TOPTELOMERE.1, Retinal-binding protein, Arabidopsis thaliana [C0Z286]

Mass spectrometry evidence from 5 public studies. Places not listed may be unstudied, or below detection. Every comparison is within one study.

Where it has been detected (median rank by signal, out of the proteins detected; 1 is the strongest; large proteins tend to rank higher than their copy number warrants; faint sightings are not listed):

• seed: rank 1300 of 7800 (1 study)
• seedling: rank 4100 of 6800 (1 study)
• whole plant: rank 5800 of 10000 (1 study)

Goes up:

• seeds of Arabidopsis thaliana accession Cvi-0 vs seeds of Arabidopsis thaliana accession Col-0; Cvi-0 vs Col-0, imbibed seeds, polysomal fraction: 2.3-fold (n=3)
• whole Arabidopsis thaliana plants; var1-1 mutant vs wild type, under cold stress at 12 °C: 2.1-fold (n=3)